== osgep, tRNA N6-adenosine threonylcarbamoyltransferase, Danio rerio ==

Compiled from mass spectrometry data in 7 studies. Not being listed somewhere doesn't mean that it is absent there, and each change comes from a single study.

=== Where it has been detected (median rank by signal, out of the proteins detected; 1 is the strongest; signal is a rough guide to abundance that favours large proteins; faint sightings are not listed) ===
  PAC2 cells; no. 1200 of 6400 (1 study)
  liver; no. 1300 of 5200 (1 study)
  sperm; no. 1600 of 4700 (1 study)
  ventricle; no. 1800 of 5000 (1 study)
  atrium; no. 2400 of 5300 (1 study)
  larval trunk; no. 2700 of 5700 (1 study)
  embryo; no. 3300 of 7700 (1 study)
  larva; no. 3200 of 6000 (1 study)